== Gallus gallus PPM1B – PPM-type phosphatase domain-containing protein [A0A1D5PF07] ==

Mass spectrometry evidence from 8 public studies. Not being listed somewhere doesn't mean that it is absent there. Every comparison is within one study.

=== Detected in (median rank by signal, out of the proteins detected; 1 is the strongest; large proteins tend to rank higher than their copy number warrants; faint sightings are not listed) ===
  brain — rank 1400 of 6300 (1 study)
  bursa of Fabricius (Gallus gallus with Reticuloendotheliosis virus) — rank 1600 of 5600 (1 study)
  midbrain — rank 1700 of 5800 (1 study)
  liver — rank 1300 of 3300 (2 studies, 770 to 1900)
  DT40 cells — rank 2300 of 5100 (2 studies, 2100 to 2500)
  chondrogenic micromass culture — rank 2500 of 5900 (1 study)